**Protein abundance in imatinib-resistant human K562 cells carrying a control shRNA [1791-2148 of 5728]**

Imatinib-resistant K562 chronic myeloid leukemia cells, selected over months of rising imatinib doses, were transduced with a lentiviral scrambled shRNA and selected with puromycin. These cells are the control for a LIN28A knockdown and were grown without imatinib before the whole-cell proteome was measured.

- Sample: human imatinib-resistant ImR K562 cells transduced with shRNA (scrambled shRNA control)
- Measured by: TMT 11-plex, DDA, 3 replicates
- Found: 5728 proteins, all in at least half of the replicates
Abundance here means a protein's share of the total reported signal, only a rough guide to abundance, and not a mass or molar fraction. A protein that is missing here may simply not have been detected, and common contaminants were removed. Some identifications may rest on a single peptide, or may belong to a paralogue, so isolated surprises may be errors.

1791. Coiled-coil domain-containing protein 91 (CCDC91) [Q7Z6B0]	65 ppm
1792. Mitochondrial carrier homolog 1 (MTCH1) [Q9NZJ7]	65 ppm
1793. Cathepsin B (CTSB) [P07858]	65 ppm
1794. Mitochondrial thiamine pyrophosphate carrier (SLC25A19) [Q9HC21]	65 ppm
1795. Large ribosomal subunit protein uL29m (MRPL47) [Q9HD33]	65 ppm
1796. Interferon regulatory factor 2-binding protein 1 (IRF2BP1) [Q8IU81]	65 ppm
1797. Replication protein A 14 kDa subunit (RPA3) [P35244]	65 ppm
1798. Kinetochore protein Nuf2 (NUF2) [Q9BZD4]	65 ppm
1799. Beta-2-microglobulin (B2M) [P61769]	65 ppm
1800. Malectin (MLEC) [Q14165]	65 ppm
1801. Methylcrotonoyl-CoA carboxylase beta chain, mitochondrial (MCCC2) [Q9HCC0]	65 ppm
1802. E3 ubiquitin-protein ligase KCMF1 (KCMF1) [Q9P0J7]	65 ppm
1803. Ribosome biogenesis protein NOP53 (NOP53) [Q9NZM5]	65 ppm
1804. Exosome complex component CSL4 (EXOSC1) [Q9Y3B2]	65 ppm
1805. Leucine-rich repeat- and IQ domain-containing protein 1 (LRRIQ1) [Q96JM4]	65 ppm
1806. PAT complex subunit CCDC47 (CCDC47) [Q96A33]	65 ppm
1807. Protein virilizer homolog (VIRMA) [Q69YN4]	64 ppm
1808. NADH dehydrogenase [ubiquinone] iron-sulfur protein 3, mitochondrial (NDUFS3) [O75489]	64 ppm
1809. U2 small nuclear ribonucleoprotein B'' (SNRPB2) [P08579]	64 ppm
1810. Tight junction protein 2 (TJP2) [Q9UDY2]	64 ppm
1811. Ubiquitin carboxyl-terminal hydrolase 9X (USP9X) [Q93008]	64 ppm
1812. Kinesin light chain 1 (KLC1) [Q07866]	64 ppm
1813. Tetratricopeptide repeat protein 4 (TTC4) [O95801]	64 ppm
1814. Retinoblastoma-associated protein (RB1) [P06400]	64 ppm
1815. Kinesin-like protein KIF11 (KIF11) [P52732]	64 ppm
1816. Ribosomal biogenesis factor (RBIS) [Q8N0T1]	64 ppm
1817. Protein DDI1 homolog 2 (DDI2) [Q5TDH0]	64 ppm
1818. Oxysterol-binding protein-related protein 8 (OSBPL8) [Q9BZF1]	64 ppm
1819. DDB1- and CUL4-associated factor 7 (DCAF7) [P61962]	64 ppm
1820. Peptidyl-prolyl cis-trans isomerase E (PPIE) [Q9UNP9]	64 ppm
1821. Serine/threonine-protein phosphatase 4 catalytic subunit (PPP4C) [P60510]	63 ppm
1822. Polyadenylate-binding protein-interacting protein 1 (PAIP1) [Q9H074]	63 ppm
1823. Exosome complex component RRP43 (EXOSC8) [Q96B26]	63 ppm
1824. Leukocyte surface antigen CD47 (CD47) [Q08722]	63 ppm
1825. Adenylate kinase isoenzyme 1 (AK1) [P00568]	63 ppm
1826. Protein PRRC2C (PRRC2C) [Q9Y520]	63 ppm
1827. C-Jun-amino-terminal kinase-interacting protein 4 (SPAG9) [O60271]	63 ppm
1828. Ras-related C3 botulinum toxin substrate 1 (RAC1) [P63000]	63 ppm
1829. Small ribosomal subunit protein uS7m (MRPS7) [Q9Y2R9]	63 ppm
1830. Microtubule-associated protein 1S (MAP1S) [Q66K74]	63 ppm
1831. Histone H2A.Z (H2AZ1) [P0C0S5]	63 ppm
1832. Survival of motor neuron-related-splicing factor 30 (SMNDC1) [O75940]	63 ppm
1833. Nucleoporin p54 (NUP54) [Q7Z3B4]	63 ppm
1834. WD repeat-containing protein 5 (WDR5) [P61964]	63 ppm
1835. AT-rich interactive domain-containing protein 1A (ARID1A) [O14497]	63 ppm
1836. SAFB-like transcription modulator (SLTM) [Q9NWH9]	63 ppm
1837. RAD50-interacting protein 1 (RINT1) [Q6NUQ1]	63 ppm
1838. V-type proton ATPase subunit H (ATP6V1H) [Q9UI12]	63 ppm
1839. Protein phosphatase 1 regulatory subunit 7 (PPP1R7) [Q15435]	63 ppm
1840. Serine/arginine-rich splicing factor 5 (SRSF5) [Q13243]	63 ppm
1841. NBAS subunit of NRZ tethering complex (NBAS) [A2RRP1]	63 ppm
1842. THO complex subunit 1 (THOC1) [Q96FV9]	63 ppm
1843. Translocation protein SEC62 (SEC62) [Q99442]	63 ppm
1844. Ferrochelatase, mitochondrial (FECH) [P22830]	63 ppm
1845. Serine/threonine-protein kinase PLK1 (PLK1) [P53350]	63 ppm
1846. Elongator complex protein 3 (ELP3) [Q9H9T3]	63 ppm
1847. Rho guanine nucleotide exchange factor 1 (ARHGEF1) [Q92888]	63 ppm
1848. PDZ and LIM domain protein 4 (PDLIM4) [P50479]	63 ppm
1849. Negative elongation factor C/D (NELFCD) [Q8IXH7]	63 ppm
1850. Large ribosomal subunit protein mL37 (MRPL37) [Q9BZE1]	62 ppm
1851. Procathepsin L (CTSL) [P07711]	62 ppm
1852. Inosine-5'-monophosphate dehydrogenase 1 (IMPDH1) [P20839]	62 ppm
1853. Serine/arginine-rich splicing factor 11 (SRSF11) [Q05519]	62 ppm
1854. Nucleolar transcription factor 1 (UBTF) [P17480]	62 ppm
1855. Putative lipid scramblase CLPTM1 (CLPTM1) [O96005]	62 ppm
1856. Hsp70-binding protein 1 (HSPBP1) [Q9NZL4]	62 ppm
1857. ER membrane protein complex subunit 1 (EMC1) [Q8N766]	62 ppm
1858. Mortality factor 4-like protein 1 (MORF4L1) [Q9UBU8]	62 ppm
1859. Thioredoxin domain-containing protein 9 (TXNDC9) [O14530]	62 ppm
1860. Bromodomain-containing protein 4 (BRD4) [O60885]	62 ppm
1861. Asparaginyl-tRNA synthetase (NARS2) [Q96I59]	62 ppm
1862. Ubiquitin-conjugating enzyme E2 S (UBE2S) [Q16763]	62 ppm
1863. Ubiquilin-4 (UBQLN4) [Q9NRR5]	62 ppm
1864. Abl interactor 1 (ABI1) [Q8IZP0]	62 ppm
1865. Protein NipSnap homolog 3A (NIPSNAP3A) [Q9UFN0]	62 ppm
1866. Phosphoenolpyruvate carboxykinase [GTP], mitochondrial (PCK2) [Q16822]	61 ppm
1867. Integrin-linked kinase-associated serine/threonine phosphatase 2C (ILKAP) [Q9H0C8]	61 ppm
1868. Large ribosomal subunit protein mL48 (MRPL48) [Q96GC5]	61 ppm
1869. Casein kinase I isoform alpha (CSNK1A1) [P48729]	61 ppm
1870. Glia maturation factor gamma (GMFG) [O60234]	61 ppm
1871. Exosome complex component RRP46 (EXOSC5) [Q9NQT4]	61 ppm
1872. Regulator of nonsense transcripts 2 (UPF2) [Q9HAU5]	61 ppm
1873. Interferon-inducible double-stranded RNA-dependent protein kinase activator A (PRKRA) [O75569]	61 ppm
1874. 5'-AMP-activated protein kinase catalytic subunit alpha-1 (PRKAA1) [Q13131]	61 ppm
1875. N-alpha-acetyltransferase 25, NatB auxiliary subunit (NAA25) [Q14CX7]	61 ppm
1876. Heat shock 70 kDa protein 14 (HSPA14) [Q0VDF9]	61 ppm
1877. Nucleolar protein 6 (NOL6) [Q9H6R4]	61 ppm
1878. Signal peptidase complex subunit 3 (SPCS3) [P61009]	61 ppm
1879. NAD-dependent malic enzyme, mitochondrial (ME2) [P23368]	61 ppm
1880. Vacuolar protein sorting-associated protein 4B (VPS4B) [O75351]	61 ppm
1881. mRNA cap guanine-N(7) methyltransferase (RNMT) [O43148]	61 ppm
1882. Low affinity immunoglobulin gamma Fc region receptor II-a (FCGR2A) [P12318]	61 ppm
1883. Kinectin (KTN1) [Q86UP2]	61 ppm
1884. Pleckstrin homology domain-containing family M member 2 (PLEKHM2) [Q8IWE5]	61 ppm
1885. Nuclear protein localization protein 4 homolog (NPLOC4) [Q8TAT6]	61 ppm
1886. Kynurenine--oxoglutarate transaminase 3 (KYAT3) [Q6YP21]	61 ppm
1887. Alpha-soluble NSF attachment protein (NAPA) [P54920]	61 ppm
1888. MMS19 nucleotide excision repair protein homolog (MMS19) [Q96T76]	61 ppm
1889. Mannosyl-oligosaccharide glucosidase (MOGS) [Q13724]	60 ppm
1890. Nucleolar complex protein 4 homolog (NOC4L) [Q9BVI4]	60 ppm
1891. Sorting nexin-12 (SNX12) [Q9UMY4]	60 ppm
1892. Septin-11 (SEPTIN11) [Q9NVA2]	60 ppm
1893. Phosphatidylserine lipase ABHD16A (ABHD16A) [O95870]	60 ppm
1894. Lysosomal protective protein (CTSA) [P10619]	60 ppm
1895. ATPase family gene 2 protein homolog A (AFG2A) [Q8NB90]	60 ppm
1896. Glyceraldehyde-3-phosphate dehydrogenase, testis-specific (GAPDHS) [O14556]	60 ppm
1897. Serine hydroxymethyltransferase, cytosolic (SHMT1) [P34896]	60 ppm
1898. Arf-GAP domain and FG repeat-containing protein 1 (AGFG1) [P52594]	60 ppm
1899. Small ribosomal subunit protein uS17m (MRPS17) [Q9Y2R5]	60 ppm
1900. Ribosomal RNA-processing protein 8 (RRP8) [O43159]	60 ppm
1901. Protein HTATIP2 (HTATIP2) [Q9BUP3]	60 ppm
1902. Carbonyl reductase [NADPH] 1 (CBR1) [P16152]	60 ppm
1903. Tubulin-specific chaperone D (TBCD) [Q9BTW9]	59 ppm
1904. Vacuolar protein sorting-associated protein 33A (VPS33A) [Q96AX1]	59 ppm
1905. Transcriptional repressor p66-alpha (GATAD2A) [Q86YP4]	59 ppm
1906. NADH dehydrogenase [ubiquinone] flavoprotein 2, mitochondrial (NDUFV2) [P19404]	59 ppm
1907. Cullin-4A (CUL4A) [Q13619]	59 ppm
1908. Ubiquitin-conjugating enzyme E2 T (UBE2T) [Q9NPD8]	59 ppm
1909. Large ribosomal subunit protein uL10m (MRPL10) [Q7Z7H8]	59 ppm
1910. DNA polymerase delta catalytic subunit (POLD1) [P28340]	59 ppm
1911. Protein AATF (AATF) [Q9NY61]	59 ppm
1912. Cullin-5 (CUL5) [Q93034]	59 ppm
1913. G-patch domain and KOW motifs-containing protein (GPKOW) [Q92917]	59 ppm
1914. Glutaminase kidney isoform, mitochondrial (GLS) [O94925]	59 ppm
1915. Glycogen debranching enzyme (AGL) [P35573]	59 ppm
1916. Kinetochore protein NDC80 homolog (NDC80) [O14777]	59 ppm
1917. RNA binding motif protein, X-linked-like-1 (RBMXL1) [Q96E39]	59 ppm
1918. Transmembrane protein 43 (TMEM43) [Q9BTV4]	59 ppm
1919. Deoxycytidylate deaminase (DCTD) [P32321]	59 ppm
1920. OCIA domain-containing protein 1 (OCIAD1) [Q9NX40]	59 ppm
1921. ATP-dependent RNA helicase DHX29 (DHX29) [Q7Z478]	59 ppm
1922. Interferon-related developmental regulator 1 (IFRD1) [O00458]	59 ppm
1923. WW domain-binding protein 11 (WBP11) [Q9Y2W2]	59 ppm
1924. Nicastrin (NCSTN) [Q92542]	59 ppm
1925. Golgi-associated PDZ and coiled-coil motif-containing protein (GOPC) [Q9HD26]	58 ppm
1926. U3 small nucleolar RNA-associated protein 15 homolog (UTP15) [Q8TED0]	58 ppm
1927. Transcriptional repressor protein YY1 (YY1) [P25490]	58 ppm
1928. Cleavage and polyadenylation specificity factor subunit 2 (CPSF2) [Q9P2I0]	58 ppm
1929. Metastasis-associated protein MTA1 (MTA1) [Q13330]	58 ppm
1930. Large ribosomal subunit protein mL40 (MRPL40) [Q9NQ50]	58 ppm
1931. SWI/SNF-related matrix-associated actin-dependent regulator of chromatin subfamily E member 1 (SMARCE1) [Q969G3]	58 ppm
1932. Ribosome biogenesis protein BMS1 homolog (BMS1) [Q14692]	58 ppm
1933. Short/branched chain specific acyl-CoA dehydrogenase, mitochondrial (ACADSB) [P45954]	58 ppm
1934. Serine/threonine-protein kinase RIO1 (RIOK1) [Q9BRS2]	58 ppm
1935. Queuosine 5'-phosphate N-glycosylase/hydrolase (QNG1) [Q5T6V5]	58 ppm
1936. Phosphatidylinositol 5-phosphate 4-kinase type-2 gamma (PIP4K2C) [Q8TBX8]	58 ppm
1937. Peroxisomal biogenesis factor 19 (PEX19) [P40855]	58 ppm
1938. Dolichyl-diphosphooligosaccharide--protein glycosyltransferase subunit TUSC3 (TUSC3) [Q13454]	58 ppm
1939. Ubiquitin carboxyl-terminal hydrolase 47 (USP47) [Q96K76]	58 ppm
1940. Transmembrane protein 70, mitochondrial (TMEM70) [Q9BUB7]	58 ppm
1941. SR-related and CTD-associated factor 4 (SCAF4) [O95104]	58 ppm
1942. Serine/threonine-protein kinase mTOR (MTOR) [P42345]	58 ppm
1943. Transmembrane 9 superfamily member 3 (TM9SF3) [Q9HD45]	58 ppm
1944. Small ribosomal subunit protein bS6m (MRPS6) [P82932]	58 ppm
1945. Protein TFG (TFG) [Q92734]	58 ppm
1946. DCN1-like protein 1 (DCUN1D1) [Q96GG9]	58 ppm
1947. Chaperone Ric-8A (RIC8A) [Q9NPQ8]	58 ppm
1948. Ribose-5-phosphate isomerase (RPIA) [P49247]	58 ppm
1949. Ras-related protein Ral-A (RALA) [P11233]	57 ppm
1950. DNA-directed RNA polymerase I subunit RPA1 (POLR1A) [O95602]	57 ppm
1951. CCA tRNA nucleotidyltransferase 1, mitochondrial (TRNT1) [Q96Q11]	57 ppm
1952. Twinfilin-2 (TWF2) [Q6IBS0]	57 ppm
1953. Actin-related protein 2/3 complex subunit 5-like protein (ARPC5L) [Q9BPX5]	57 ppm
1954. Glutathione S-transferase Mu 3 (GSTM3) [P21266]	57 ppm
1955. Serine/threonine-protein kinase N1 (PKN1) [Q16512]	57 ppm
1956. Mini-chromosome maintenance complex-binding protein (MCMBP) [Q9BTE3]	57 ppm
1957. Genetic suppressor element 1 (GSE1) [Q14687]	57 ppm
1958. ATP-dependent DNA helicase Q5 (RECQL5) [O94762]	57 ppm
1959. Dr1-associated corepressor (DRAP1) [Q14919]	57 ppm
1960. ATP-dependent 6-phosphofructokinase, muscle type (PFKM) [P08237]	57 ppm
1961. Lysosomal acid glucosylceramidase (GBA1) [P04062]	57 ppm
1962. Voltage-gated monoatomic cation channel TMEM109 (TMEM109) [Q9BVC6]	57 ppm
1963. Delta-1-pyrroline-5-carboxylate dehydrogenase, mitochondrial (ALDH4A1) [P30038]	57 ppm
1964. CD151 antigen (CD151) [P48509]	57 ppm
1965. Arginase-2, mitochondrial (ARG2) [P78540]	57 ppm
1966. Transmembrane 9 superfamily member 2 (TM9SF2) [Q99805]	57 ppm
1967. Squalene synthase (FDFT1) [P37268]	56 ppm
1968. Histone-binding protein RBBP7 (RBBP7) [Q16576]	56 ppm
1969. CDK5 regulatory subunit-associated protein 3 (CDK5RAP3) [Q96JB5]	56 ppm
1970. E3 ubiquitin-protein ligase UBR2 (UBR2) [Q8IWV8]	56 ppm
1971. UBX domain-containing protein 4 (UBXN4) [Q92575]	56 ppm
1972. Regulator of microtubule dynamics protein 3 (RMDN3) [Q96TC7]	56 ppm
1973. Pre-mRNA 3'-end-processing factor FIP1 (FIP1L1) [Q6UN15]	56 ppm
1974. NFU1 iron-sulfur cluster scaffold homolog, mitochondrial (NFU1) [Q9UMS0]	56 ppm
1975. WD repeat-containing protein 46 (WDR46) [O15213]	56 ppm
1976. Transmembrane protein 214 (TMEM214) [Q6NUQ4]	56 ppm
1977. DNA-directed RNA polymerases I, II, and III subunit RPABC3 (POLR2H) [P52434]	56 ppm
1978. Aladin (AAAS) [Q9NRG9]	56 ppm
1979. Protein transport protein Sec24A (SEC24A) [O95486]	56 ppm
1980. RNA-binding protein 10 (RBM10) [P98175]	56 ppm
1981. Protein flightless-1 homolog (FLII) [Q13045]	56 ppm
1982. Large ribosomal subunit protein mL39 (MRPL39) [Q9NYK5]	56 ppm
1983. Protein MAK16 homolog (MAK16) [Q9BXY0]	56 ppm
1984. MORC family CW-type zinc finger protein 3 (MORC3) [Q14149]	55 ppm
1985. Interferon-induced, double-stranded RNA-activated protein kinase (EIF2AK2) [P19525]	55 ppm
1986. Bromodomain adjacent to zinc finger domain protein 1A (BAZ1A) [Q9NRL2]	55 ppm
1987. Serine/threonine-protein kinase MRCK alpha (CDC42BPA) [Q5VT25]	55 ppm
1988. Importin subunit alpha-4 (KPNA3) [O00505]	55 ppm
1989. Protein SEC13 homolog (SEC13) [P55735]	55 ppm
1990. Ubiquitin carboxyl-terminal hydrolase 17-like protein 5 (USP17L5) [A8MUK1]	55 ppm
1991. General transcription factor 3C polypeptide 4 (GTF3C4) [Q9UKN8]	55 ppm
1992. Coronin-7 (CORO7) [P57737]	55 ppm
1993. Anaphase-promoting complex subunit 1 (ANAPC1) [Q9H1A4]	55 ppm
1994. Ubiquitin-like protein ISG15 (ISG15) [P05161]	55 ppm
1995. GPI-anchor transamidase component PIGT (PIGT) [Q969N2]	55 ppm
1996. Torsin-1A-interacting protein 1 (TOR1AIP1) [Q5JTV8]	55 ppm
1997. Geminin (GMNN) [O75496]	55 ppm
1998. RNA 3'-terminal phosphate cyclase (RTCA) [O00442]	55 ppm
1999. Dimethyladenosine transferase 2, mitochondrial (TFB2M) [Q9H5Q4]	55 ppm
2000. NEDD8-activating enzyme E1 regulatory subunit (NAE1) [Q13564]	55 ppm
2001. Ethanolamine-phosphate cytidylyltransferase (PCYT2) [Q99447]	55 ppm
2002. Iron-responsive element-binding protein 2 (IREB2) [P48200]	55 ppm
2003. Cytochrome c oxidase assembly protein COX20, mitochondrial (COX20) [Q5RI15]	55 ppm
2004. Large ribosomal subunit protein uL24m (MRPL24) [Q96A35]	55 ppm
2005. P antigen family member 5 (PAGE5) [Q96GU1]	54 ppm
2006. 1-phosphatidylinositol 4,5-bisphosphate phosphodiesterase beta-3 (PLCB3) [Q01970]	54 ppm
2007. Cartilage-associated protein (CRTAP) [O75718]	54 ppm
2008. LIM and senescent cell antigen-like-containing domain protein 1 (LIMS1) [P48059]	54 ppm
2009. Polypyrimidine tract-binding protein 3 (PTBP3) [O95758]	54 ppm
2010. Adenosine 5'-monophosphoramidase HINT2 (HINT2) [Q9BX68]	54 ppm
2011. NADH-ubiquinone oxidoreductase chain 2 (MT-ND2) [P03891]	54 ppm
2012. RNA-binding protein 26 (RBM26) [Q5T8P6]	54 ppm
2013. Serine/threonine-protein phosphatase CPPED1 (CPPED1) [Q9BRF8]	54 ppm
2014. Probable ATP-dependent RNA helicase DDX10 (DDX10) [Q13206]	54 ppm
2015. CTP synthase 2 (CTPS2) [Q9NRF8]	54 ppm
2016. NADH dehydrogenase [ubiquinone] 1 alpha subcomplex subunit 13 (NDUFA13) [Q9P0J0]	54 ppm
2017. Long-chain fatty acid transport protein 4 (SLC27A4) [Q6P1M0]	54 ppm
2018. Ras-related protein Ral-B (RALB) [P11234]	54 ppm
2019. Integrator complex subunit 7 (INTS7) [Q9NVH2]	54 ppm
2020. Receptor expression-enhancing protein 5 (REEP5) [Q00765]	54 ppm
2021. Phosphatidylinositol 4-kinase alpha (PI4KA) [P42356]	54 ppm
2022. Polymerase delta-interacting protein 3 (POLDIP3) [Q9BY77]	54 ppm
2023. Proto-oncogene tyrosine-protein kinase Src (SRC) [P12931]	54 ppm
2024. Platelet-activating factor acetylhydrolase IB subunit alpha2 (PAFAH1B2) [P68402]	54 ppm
2025. Paxillin (PXN) [P49023]	54 ppm
2026. Zinc finger protein 638 (ZNF638) [Q14966]	54 ppm
2027. Melanoma-associated antigen D2 (MAGED2) [Q9UNF1]	54 ppm
2028. Activating signal cointegrator 1 complex subunit 3 (ASCC3) [Q8N3C0]	54 ppm
2029. ADP-ribosylation factor GTPase-activating protein 1 (ARFGAP1) [Q8N6T3]	53 ppm
2030. Mitochondrial intermediate peptidase (MIPEP) [Q99797]	53 ppm
2031. Sodium-coupled neutral amino acid symporter 1 (SLC38A1) [Q9H2H9]	53 ppm
2032. General transcription factor IIF subunit 1 (GTF2F1) [P35269]	53 ppm
2033. Rho-related GTP-binding protein RhoC (RHOC) [P08134]	53 ppm
2034. General transcription and DNA repair factor IIH helicase subunit XPD (ERCC2) [P18074]	53 ppm
2035. Muscleblind-like protein 1 (MBNL1) [Q9NR56]	53 ppm
2036. GTP-binding protein 1 (GTPBP1) [O00178]	53 ppm
2037. Polyribonucleotide 5'-hydroxyl-kinase Clp1 (CLP1) [Q92989]	53 ppm
2038. Inositol polyphosphate 5-phosphatase OCRL (OCRL) [Q01968]	53 ppm
2039. Phospholipase A-2-activating protein (PLAA) [Q9Y263]	53 ppm
2040. Large ribosomal subunit protein uL23m (MRPL23) [Q16540]	53 ppm
2041. Large ribosomal subunit protein uL18m (MRPL18) [Q9H0U6]	53 ppm
2042. Cytochrome b5 type B (CYB5B) [O43169]	53 ppm
2043. Monofunctional C1-tetrahydrofolate synthase, mitochondrial (MTHFD1L) [Q6UB35]	53 ppm
2044. PEST proteolytic signal-containing nuclear protein (PCNP) [Q8WW12]	53 ppm
2045. DNA repair protein XRCC1 (XRCC1) [P18887]	53 ppm
2046. Armadillo repeat-containing protein 6 (ARMC6) [Q6NXE6]	53 ppm
2047. Large ribosomal subunit protein mL44 (MRPL44) [Q9H9J2]	53 ppm
2048. Immunoglobulin-binding protein 1 (IGBP1) [P78318]	52 ppm
2049. A-kinase anchor protein 8-like (AKAP8L) [Q9ULX6]	52 ppm
2050. RNA-binding protein EWS (EWSR1) [Q01844]	52 ppm
2051. Glycerol-3-phosphate phosphatase (PGP) [A6NDG6]	52 ppm
2052. Outer mitochondrial transmembrane helix translocase (ATAD1) [Q8NBU5]	52 ppm
2053. Retinoblastoma-binding protein 5 (RBBP5) [Q15291]	52 ppm
2054. Poly(A) polymerase alpha (PAPOLA) [P51003]	52 ppm
2055. 2',5'-phosphodiesterase 12 (PDE12) [Q6L8Q7]	52 ppm
2056. Cap-specific mRNA (nucleoside-2'-O-)-methyltransferase 1 (CMTR1) [Q8N1G2]	52 ppm
2057. Large ribosomal subunit protein bL20m (MRPL20) [Q9BYC9]	52 ppm
2058. NADH dehydrogenase [ubiquinone] iron-sulfur protein 6, mitochondrial (NDUFS6) [O75380]	52 ppm
2059. Cell cycle control protein 50A (TMEM30A) [Q9NV96]	52 ppm
2060. Caspase-8 (CASP8) [Q14790]	52 ppm
2061. RNA 3'-terminal phosphate cyclase-like protein (RCL1) [Q9Y2P8]	52 ppm
2062. La-related protein 7 (LARP7) [Q4G0J3]	52 ppm
2063. Replication factor C subunit 3 (RFC3) [P40938]	52 ppm
2064. Drebrin-like protein (DBNL) [Q9UJU6]	52 ppm
2065. FMR1-interacting protein NUFIP2 (NUFIP2) [Q7Z417]	52 ppm
2066. Cell division cycle protein 27 homolog (CDC27) [P30260]	52 ppm
2067. Nucleolar pre-ribosomal-associated protein 1 (URB1) [O60287]	52 ppm
2068. Ribosome quality control complex subunit NEMF (NEMF) [O60524]	52 ppm
2069. Ribosome biogenesis protein NSA2 homolog (NSA2) [O95478]	52 ppm
2070. Pumilio homolog 1 (PUM1) [Q14671]	52 ppm
2071. Tubulin-folding cofactor B (TBCB) [Q99426]	52 ppm
2072. Polymerase delta-interacting protein 2 (POLDIP2) [Q9Y2S7]	52 ppm
2073. Protein VAC14 homolog (VAC14) [Q08AM6]	52 ppm
2074. Bifunctional coenzyme A synthase (COASY) [Q13057]	51 ppm
2075. Ubiquitin-protein ligase E3A (UBE3A) [Q05086]	51 ppm
2076. Parafibromin (CDC73) [Q6P1J9]	51 ppm
2077. Aspartyl aminopeptidase (DNPEP) [Q9ULA0]	51 ppm
2078. Endophilin-B2 (SH3GLB2) [Q9NR46]	51 ppm
2079. Nuclear pore complex protein Nup88 (NUP88) [Q99567]	51 ppm
2080. Lysophosphatidylcholine acyltransferase 1 (LPCAT1) [Q8NF37]	51 ppm
2081. NADH dehydrogenase [ubiquinone] 1 beta subcomplex subunit 4 (NDUFB4) [O95168]	51 ppm
2082. Transmembrane protein 223 (TMEM223) [A0PJW6]	51 ppm
2083. Macrophage-capping protein (CAPG) [P40121]	51 ppm
2084. Hexokinase-2 (HK2) [P52789]	51 ppm
2085. General transcription factor 3C polypeptide 5 (GTF3C5) [Q9Y5Q8]	51 ppm
2086. Signal transducing adapter molecule 1 (STAM) [Q92783]	51 ppm
2087. ATP-dependent RNA helicase DDX51 (DDX51) [Q8N8A6]	51 ppm
2088. Protein ELYS (AHCTF1) [Q8WYP5]	51 ppm
2089. Large neutral amino acids transporter small subunit 1 (SLC7A5) [Q01650]	51 ppm
2090. ADP-ribosylation factor-like protein 2 (ARL2) [P36404]	51 ppm
2091. RAF proto-oncogene serine/threonine-protein kinase (RAF1) [P04049]	51 ppm
2092. Carnitine O-palmitoyltransferase 2, mitochondrial (CPT2) [P23786]	51 ppm
2093. Large ribosomal subunit protein uL4m (MRPL4) [Q9BYD3]	51 ppm
2094. Vesicle-fusing ATPase (NSF) [P46459]	51 ppm
2095. Methanethiol oxidase (SELENBP1) [Q13228]	51 ppm
2096. Ubiquitin-like modifier-activating enzyme 5 (UBA5) [Q9GZZ9]	51 ppm
2097. WW domain-binding protein 2 (WBP2) [Q969T9]	51 ppm
2098. cAMP-dependent protein kinase type II-beta regulatory subunit (PRKAR2B) [P31323]	51 ppm
2099. Zinc finger protein 330 (ZNF330) [Q9Y3S2]	51 ppm
2100. Rab-like protein 6 (RABL6) [Q3YEC7]	51 ppm
2101. Secretory carrier-associated membrane protein 3 (SCAMP3) [O14828]	50 ppm
2102. Paired amphipathic helix protein Sin3a (SIN3A) [Q96ST3]	50 ppm
2103. Epidermal growth factor receptor substrate 15-like 1 (EPS15L1) [Q9UBC2]	50 ppm
2104. Ribonuclease T2 (RNASET2) [O00584]	50 ppm
2105. Putative phospholipase B-like 2 (PLBD2) [Q8NHP8]	50 ppm
2106. Ragulator complex protein LAMTOR2 (LAMTOR2) [Q9Y2Q5]	50 ppm
2107. RAC-alpha serine/threonine-protein kinase (AKT1) [P31749]	50 ppm
2108. MYND-type zinc finger-containing chromatin reader ZMYND8 (ZMYND8) [Q9ULU4]	50 ppm
2109. E3 ubiquitin-protein ligase UBR5 (UBR5) [O95071]	50 ppm
2110. Anaphase-promoting complex subunit 5 (ANAPC5) [Q9UJX4]	50 ppm
2111. Alpha-2-macroglobulin receptor-associated protein (LRPAP1) [P30533]	50 ppm
2112. NAD-capped RNA hydrolase NUDT12 (NUDT12) [Q9BQG2]	50 ppm
2113. Acyl-CoA (8-3)-desaturase (FADS1) [O60427]	50 ppm
2114. Sorting nexin-9 (SNX9) [Q9Y5X1]	50 ppm
2115. Rab3 GTPase-activating protein catalytic subunit (RAB3GAP1) [Q15042]	50 ppm
2116. Translational activator of cytochrome c oxidase 1 (TACO1) [Q9BSH4]	50 ppm
2117. Testin (TES) [Q9UGI8]	50 ppm
2118. Metaxin-2 (MTX2) [O75431]	50 ppm
2119. V-type proton ATPase 116 kDa subunit a 1 (ATP6V0A1) [Q93050]	50 ppm
2120. Coilin (COIL) [P38432]	50 ppm
2121. Splicing factor C9orf78 (C9orf78) [Q9NZ63]	50 ppm
2122. Chromosome-associated kinesin KIF4A (KIF4A) [O95239]	50 ppm
2123. SEC23-interacting protein (SEC23IP) [Q9Y6Y8]	50 ppm
2124. E3 ubiquitin-protein ligase RING2 (RNF2) [Q99496]	49 ppm
2125. RWD domain-containing protein 1 (RWDD1) [Q9H446]	49 ppm
2126. Ribosyldihydronicotinamide dehydrogenase [quinone] (NQO2) [P16083]	49 ppm
2127. Protein LTV1 homolog (LTV1) [Q96GA3]	49 ppm
2128. ESF1 homolog (ESF1) [Q9H501]	49 ppm
2129. Protein CutA (CUTA) [O60888]	49 ppm
2130. Prolyl 4-hydroxylase subunit alpha-1 (P4HA1) [P13674]	49 ppm
2131. Cytoplasmic 60S subunit biogenesis factor ZNF622 (ZNF622) [Q969S3]	49 ppm
2132. Chronophin (PDXP) [Q96GD0]	49 ppm
2133. Transcription factor p65 (RELA) [Q04206]	49 ppm
2134. Glycosaminoglycan xylosylkinase (FAM20B) [O75063]	49 ppm
2135. Dynactin subunit 3 (DCTN3) [O75935]	49 ppm
2136. NAD kinase 2, mitochondrial (NADK2) [Q4G0N4]	49 ppm
2137. RNA-binding protein FXR2 (FXR2) [P51116]	49 ppm
2138. Phosducin-like protein 3 (PDCL3) [Q9H2J4]	49 ppm
2139. Small ribosomal subunit protein uS15m (MRPS15) [P82914]	49 ppm
2140. LIM domain and actin-binding protein 1 (LIMA1) [Q9UHB6]	49 ppm
2141. Small ribosomal subunit protein mS39 (PTCD3) [Q96EY7]	49 ppm
2142. Superkiller complex protein 8 (SKIC8) [Q9GZS3]	49 ppm
2143. Adipocyte plasma membrane-associated protein (APMAP) [Q9HDC9]	49 ppm
2144. Vitamin K epoxide reductase complex subunit 1-like protein 1 (VKORC1L1) [Q8N0U8]	49 ppm
2145. Nuclear protein AMMECR1 (AMMECR1) [Q9Y4X0]	49 ppm
2146. Ankyrin repeat and KH domain-containing protein 1 (ANKHD1) [Q8IWZ3]	49 ppm
2147. Cyclin-dependent kinase 4 (CDK4) [P11802]	48 ppm
2148. Protein disulfide-isomerase A5 (PDIA5) [Q14554]	48 ppm